Uncharacterized protein DKFZp686H16220 (DKFZp686H16220) in Homo sapiens [Q5HYL3]

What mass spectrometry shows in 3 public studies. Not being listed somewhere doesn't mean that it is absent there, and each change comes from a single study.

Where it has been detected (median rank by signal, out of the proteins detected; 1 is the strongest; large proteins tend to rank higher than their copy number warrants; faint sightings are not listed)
- HEL cells — rank 870 of 5500 (1 study)
- prostate tumor orthograft (Homo sapiens with Mus musculus) — rank 770 of 3000 (1 study)
- MAST109 cells — rank 2600 of 8700 (1 study)
- Mast97 cells — rank 3200 of 8700 (1 study)
- KCNR cells — rank 3700 of 8700 (1 study)